Title: BSG Uncharacterized protein, Cavia porcellus

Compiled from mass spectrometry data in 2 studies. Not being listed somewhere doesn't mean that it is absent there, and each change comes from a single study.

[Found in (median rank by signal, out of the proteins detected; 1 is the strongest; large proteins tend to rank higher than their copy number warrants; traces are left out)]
- retina: #140 of 6600 (1 study)
- choroid: #260 of 6700 (1 study)
- sclera: #1100 of 6100 (1 study)
- cochlea: #580 of 1300 (1 study)